== Proteins co-purifying with the MCP-E1A-HSF1-MLLx3 CRISPR activator versus unfused MCP in human HEK293T cells ==

This three-domain activator links the MS2 coat protein (MCP) to activation domains from adenovirus E1A, human HSF1 and three copies of an MLL domain. MCP brings these domains to genes targeted by dead Cas9 through MS2 hairpins in the guide RNA. The FLAG-tagged construct was purified from HEK293T cells expressing dCas9 and a CXCR4-targeting guide and compared with FLAG-tagged MCP without activation domains.

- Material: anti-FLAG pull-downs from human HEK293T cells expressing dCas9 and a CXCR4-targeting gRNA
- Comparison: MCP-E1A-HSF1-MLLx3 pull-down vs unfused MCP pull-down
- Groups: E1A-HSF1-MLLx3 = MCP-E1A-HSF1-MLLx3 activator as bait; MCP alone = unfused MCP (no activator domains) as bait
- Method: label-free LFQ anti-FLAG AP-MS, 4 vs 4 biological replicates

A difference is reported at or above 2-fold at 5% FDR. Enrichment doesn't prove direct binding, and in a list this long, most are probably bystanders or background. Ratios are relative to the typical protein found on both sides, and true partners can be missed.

Of 568 proteins compared, 198 were enriched.

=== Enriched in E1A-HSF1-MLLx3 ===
gene,fold,replicates agreeing,q
MYH9,730×,4/4,2e-07
MYL12A/MYL12B/MYL9,93×,4/4,7e-08
MYH10,58×,4/4,4e-08
COPA,57×,4/4,1e-07
CPNE3,55×,4/4,1e-06
LRPPRC,45×,4/4,2e-08
MYL6,45×,4/4,4e-07
HADHB,33×,4/4,8e-07
ACTG1,27×,4/4,2e-09
ATAD3B,27×,4/4,5e-05
HADHA,24×,4/4,1e-05
VDAC2,18×,4/4,2e-06
MTA1,14×,4/4,4e-06
CHD4,14×,4/4,1e-06
FOCAD,14×,4/4,7e-06
HSPA4L,13×,4/4,6e-05
MTA2,13×,4/4,0.0002
DYNC1H1,13×,4/4,3e-07
SND1,12×,4/4,7e-05
SMARCA5,12×,4/4,2e-06
IMMT,11×,4/4,2e-06
HSPH1,11×,4/4,8e-06
PRPF6,9.9×,4/4,2e-07
SMC3,9.7×,4/4,7e-06
COPB2,9.7×,4/4,3e-07
FLNB,9×,4/4,7e-07
SMC1A,8.7×,4/4,8e-06
PRMT1,7.9×,4/4,4e-06
KLC1,7×,4/4,2e-05
CLTC,7×,4/4,7e-07
AVEN,7×,4/4,3e-05
SRSF7,6.4×,4/4,2e-07
SUGP2,6.1×,4/4,3e-05
EIF3B,6.1×,4/4,0.0002
TRA2B,6×,4/4,6e-05
MTHFD2,5.9×,4/4,9e-08
CALM3/CALM2/CALM1,5.8×,4/4,7e-07
POLDIP3,5.6×,4/4,9e-05
MAGED2,5.4×,4/4,3e-06
RPN1,5.3×,4/4,2e-06
EPB41L2,5.1×,4/4,2e-05
THRAP3,5.1×,4/4,4e-07
BCLAF1,5.1×,4/4,1e-07
CCAR1,5×,4/4,6e-06
SRSF6,4.9×,4/4,2e-06
TMPO,4.8×,4/4,5e-05
DNAJA2,4.8×,4/4,3e-06
MCM5,4.8×,4/4,3e-05
SLC25A5,4.7×,4/4,9e-08
PHB2,4.7×,4/4,3e-07
RBBP7,4.6×,4/4,5e-06
TRIM28,4.4×,4/4,0.009
FASN,4.4×,4/4,7e-05
SUPT16H,4.3×,4/4,7e-05
ATP5F1B,4.1×,4/4,0.0003
RBBP4,4×,4/4,9e-08
DNAJA1,3.9×,4/4,0.003
CTNNA1,3.8×,4/4,5e-06
SLC25A6,3.7×,4/4,5e-06
PRPS1/PRPS2,3.7×,4/4,1e-05
EIF3C/EIF3CL,3.6×,4/4,2e-06
CSDE1,3.5×,4/4,0.0001
ATP5F1A,3.5×,4/4,8e-07
VIM,3.5×,4/4,3e-07
TAF4,3.4×,4/4,0.0003
HDAC1,3.2×,4/4,6e-06
ZC3H11A,3.1×,4/4,0.003
PSMD1,3×,4/4,0.0002
BSG,3×,4/4,0.001
KIF5B,2.9×,4/4,0.0001
ERH,2.9×,4/4,1e-06
VPS26A,2.9×,4/4,0.0003
CAPZB,2.8×,4/4,2e-06
ATP5F1C,2.8×,4/4,0.0001
OXSM,2.8×,4/4,0.0003
DDX23,2.8×,4/4,4e-05
SMARCC1,2.7×,4/4,0.001
RBM8A,2.7×,4/4,2e-05
PYCR2,2.7×,4/4,0.005
EIF3I,2.6×,4/4,8e-06
SF3B1,2.6×,4/4,0.003
RBM39,2.6×,4/4,0.0006
RPS27A/UBA52/UBB/…,2.6×,4/4,3e-05
PRPF8,2.6×,4/4,2e-07
MAGOHB,2.5×,4/4,7e-06
ATP5PO,2.5×,4/4,0.0001
GTF2I,2.5×,4/4,6e-05
EFTUD2,2.5×,4/4,4e-07
TUBA1C,2.5×,4/4,0.001
LARS1,2.4×,4/4,7e-06
SF3A1,2.4×,4/4,1e-05
VPS35,2.4×,4/4,8e-07
RBM22,2.3×,4/4,7e-06
PPIL1,2.3×,4/4,7e-06
SLIRP,2.3×,4/4,3e-05
PSMC2,2.2×,4/4,0.003
SRSF9,2.2×,4/4,0.01
DDX41,2.2×,4/4,0.002
SRSF3,2.2×,4/4,0.0003
EIF4A3,2.2×,4/4,6e-07
CAPZA1,2.1×,4/4,1e-06
EIF3D,2.1×,4/4,5e-05
PRPF4,2.1×,4/4,0.002
SNRNP40,2.1×,4/4,0.0002
SF3B3,2.1×,4/4,1e-06
PGRMC1,2.1×,4/4,0.0001
HSPA1B/HSPA1A,2.1×,4/4,1e-06
YWHAB,2.1×,4/4,0.0004
PSMD3,2×,4/4,4e-05
SNRNP200,2×,4/4,8e-07
EIF3E,2×,4/4,3e-05
YWHAG,2×,4/4,0.0009

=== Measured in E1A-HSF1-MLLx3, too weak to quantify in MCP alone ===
gene,replicates detected
CREBBP,4/4
TRRAP,4/4
ACAD11,4/4
EP300,4/4
MYO6,4/4
LIMA1,4/4
PDCD11,4/4
MYO1C,4/4
PPP1R12A,4/4
AMOT,4/4
MYCBP2,4/4
FLII,4/4
CORO1C,4/4
ANXA6,4/4
LRRFIP2,4/4
SPECC1L,4/4
RCN2,4/4
TMOD3,4/4
SMARCA4,4/4
IQGAP1,4/4
ATP1A1,4/4
MYO1D,4/4
IRS4,4/4
SLC25A13,4/4
ESYT2,4/4
MYH14,4/4
LMO7,4/4
ERGIC1,4/4
GATAD2A,4/4
MYL1/MYL3,4/4
KRT18,4/4
ALDH3A2,4/4
GNAI2,4/4
DECR1,4/4
GFPT1,4/4
IQGAP2,4/4
ACTN4,4/4
GNB1,4/4
KRT8,4/4
TOM1L2,4/4
HABP4,4/4
SPTAN1,4/4
MYO5A,4/4
TPM3,4/4
GNG12,4/4
ARHGEF7,4/4
MBD3,4/4
PPP1R9B,4/4
SPTBN1,4/4
VDAC3,4/4
EDC3,4/4
ASPM,4/4
SLC25A3,4/4
GATAD2B,4/4
CDC73,4/4
TOP2B,4/4
TACC2,4/4
HCFC1,4/4
CAD,4/4
ANXA11,4/4
KAT2A,4/4
TOM1,4/4
GTF3C1,4/4
GIT1,4/4
CKAP5,4/4
PGAM5,4/4
MT-CO2,4/4
PPP1CB,4/4
ENO1,4/4
ATP2A2,4/4
SLC25A11,4/4
RAD50,4/4
ATP5PB,4/4
TMED10,4/4
POLRMT,4/4
SUPT5H,4/4
BPTF,4/4
EIF3G,4/4
YTHDF2,4/4
DOCK7,4/4
TBL2,4/4
ERLIN2,4/4
TJP1,4/4
PLRG1,4/4
RPN2,4/4
COX4I1,4/4

CREBBP, EP300 and TRRAP were detected only with the activator, which fits the known binding of E1A to CBP/p300. Subunits of the NuRD chromatin-remodelling complex (MTA1, MTA2, CHD4) were also enriched. Non-muscle myosin II, actin and mitochondrial enzymes are also strongly enriched. These are common nonspecific binders in FLAG purifications.